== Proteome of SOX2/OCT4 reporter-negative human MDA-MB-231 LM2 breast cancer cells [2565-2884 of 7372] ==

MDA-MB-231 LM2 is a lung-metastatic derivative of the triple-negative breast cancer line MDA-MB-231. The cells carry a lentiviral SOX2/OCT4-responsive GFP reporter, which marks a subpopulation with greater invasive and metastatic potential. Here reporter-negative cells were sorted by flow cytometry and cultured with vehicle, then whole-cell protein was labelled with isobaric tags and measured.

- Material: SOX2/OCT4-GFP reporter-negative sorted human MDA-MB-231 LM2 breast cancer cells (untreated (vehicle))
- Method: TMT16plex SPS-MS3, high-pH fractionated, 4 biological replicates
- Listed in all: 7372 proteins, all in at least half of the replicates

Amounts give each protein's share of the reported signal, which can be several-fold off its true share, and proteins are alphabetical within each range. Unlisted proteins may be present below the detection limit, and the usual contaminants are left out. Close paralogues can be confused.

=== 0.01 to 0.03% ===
- Epididymis secretory sperm binding protein (A0A384MDR8)
- Epididymis secretory sperm binding protein (A0A384NL74)
- Epididymis secretory sperm binding protein (A0A384P5L6)
- AAMP
- AAR2
- ABRAXAS2
- ACAA1
- ACOT9
- ADD3
- ADRBK1
- AKAP10
- AKR1C3
- AKT1S1
- AMPD2
- ANAPC4
- ANAPC5
- ANO10
- AP4E1
- AP5Z1
- APPL2
- ARFIP2
- ARHGEF12
- ARL1
- ARMC9
- ARMCX1
- ASCC2
- ATF2
- ATG2B
- ATG5
- ATM
- AURKB
- BCL2L1
- BEND3
- BID
- BIN3
- BLVRA
- C10orf118
- C11orf54
- CACUL1
- CAMK2D
- CASP2
- CASP6
- CCDC12
- CCDC43
- CCDC9B
- CCNT1
- CCZ1B
- CD46
- CDK16
- CDK5
- CDK7
- CETN2
- CFDP1
- CGGBP1
- CLPB
- CLPTM1
- CMAS
- COG1
- COG5
- COL6A1
- COPE
- COPS8
- COPZ1
- CORO1B
- CPPED1
- CTDP1
- CTSA
- CWC15
- CWC22
- CWC27
- CYB5R3
- DBNL
- DCP2
- DDOST
- DECR1
- DHCR24
- DLAT
- DLGAP4
- DMAP1
- DNAJC1
- EIF2AK4
- EIF2B4
- EPN2
- ERGIC1
- ERI1
- ERI3
- ETS1
- F3
- FAM111B
- FHIP2A
- FKBP8
- FMR1
- FOXK2
- FOXM1
- GBP2
- GCFC2
- GDAP2
- GLB1
- GLRX
- GLTSCR2
- GMDS
- GMPPA
- GOLGA1
- GSTK1
- HAGH
- HAUS3
- HCCS
- HEXIM1
- HIST1H4A
- HLA-A
- HMGB2
- HMGN1
- HPS6
- HSPA13
- IFT74
- IKBKG
- IL13RA2
- INTS9
- IPO13
- IPO8
- ITM2B
- IWS1
- KEAP1
- KIF13A
- KMT2D
- LAMB1
- LAMP1
- LEMD2
- LMAN2L
- LMF2
- LOXL2
- LRRC8A
- LRWD1
- MAD2L1
- MADD
- MARK2
- MBOAT7
- MCU
- MED12
- MELK
- MFN1
- MGME1
- MIER1
- MKRN2
- MORC3
- MRGBP
- MRPS31
- MTMR12
- MVD
- MYL6B
- N4BP1
- NCLN
- NCOA7
- NCOR2
- NCSTN
- NELFE
- NKTR
- NOL6
- NOL9
- NOSIP
- NPAT
- NPC1
- NPC2
- NSRP1
- NSUN6
- NUCB2
- NUDT5
- NUMB
- OARD1
- ODF2
- ODR4
- OS9
- OSBPL10
- OTUB1
- PAIP1
- PALLD
- PANK3
- PAWR
- PCK2
- PDAP1
- PDZD11
- PEX14
- PEX5
- PFKFB3
- PFN2
- PGP
- PI4K2B
- PIBF1
- PIEZO1
- PIGS
- PIN1
- PMS1
- PNISR
- POLE3
- POMK
- PPCS
- PPIC
- PPP1R12C
- PPP2R3A
- PRKCD
- PRKCI
- PRMT7
- PTGES2
- PTGS2
- PTMA
- PTPN2
- PXDN
- QKI
- RAB32
- RAB5A
- RABL6
- RAD23A
- RAD51AP1
- RALGAPB
- RAP2B
- RBBP5
- RBL1
- RBM28
- RCOR1
- RETSAT
- RFX5
- RNASEH2A
- RNPS1
- RPAP1
- RPL27A
- RPL31
- RPL36
- RPL38
- RPL8
- RPS6KA4
- RPS6KB1
- RRAGC
- RRP8
- RSBN1L
- RSRC1
- S100A10
- SENP1
- SERPINB2
- SF3A2
- SH3GLB1
- SIRT1
- SKA3
- SKIC3
- SKIC8
- SKIV2L
- SLC12A2
- SLC38A1
- SLC39A14
- SLX9
- SMAD5
- SMAP
- SMARCD2
- SMG9
- SMNDC1
- SNAP23
- SNRPA1
- SNRPE
- SNX33
- SPINT2
- SPR
- SRGAP1
- SRSF10
- SRSF9
- STAT6
- STRN
- STX5
- SUCLG2
- SUZ12
- SYNJ1
- TBCA
- TBL1XR1
- TCAF1
- TIMM50
- TJAP1
- TM9SF4
- TMED2
- TMEM109
- TMEM214
- TNFAIP8
- TNFRSF10A
- TNRC6A
- TOP3A
- TOPBP1
- TP53BP2
- TRAF2
- TRIM32
- TRMT2A
- TTC12
- TTC17
- TTC27
- TTC28
- TTI2
- TTLL12
- TUBB2A
- TUT4
- UBAP1
- UBE2S
- UGCG
- UIMC1
- UPF3B
- UQCRC1
- USP36
- UTP18
- VANGL1
- VLDLR
- VPS37B
- VWA9
- WBP4
- WDR77
- XXYLT1
- YA61
- YEATS4
- YIPF3
- YKT6
- ZDHHC5
- ZMYM1
- ZNF622
- ZNHIT6
- ZWINT

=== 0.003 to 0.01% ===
- PARD6B